== At3g21100 – RNA-binding (RRM/RBD/RNP motifs) family protein in Arabidopsis thaliana ==

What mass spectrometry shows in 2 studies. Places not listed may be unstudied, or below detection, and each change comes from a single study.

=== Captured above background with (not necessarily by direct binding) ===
• SPL-GFP anti-GFP pull-down vs input, in anti-GFP pull-downs from nuclear extracts of induced inflorescences of Arabidopsis thaliana pSPL:SPL-GFP pAP1:AP1-GR ap1 cal plants at 9 days after induction vs nuclear extracts of induced inflorescences of Arabidopsis thaliana pSPL:SPL-GFP pAP1:AP1-GR ap1 cal plants at 9 days after induction: 4.9-fold (n=4)

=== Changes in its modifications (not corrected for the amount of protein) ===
• S485 phosphorylation (AT3G21100): phosphate vs phosphate-starved, in Arabidopsis thaliana suspension cell cultures: 4.1-fold higher (n=4)
• S487 phosphorylation (AT3G21100): phosphate vs phosphate-starved, in Arabidopsis thaliana suspension cell cultures: 2.4-fold higher (n=4)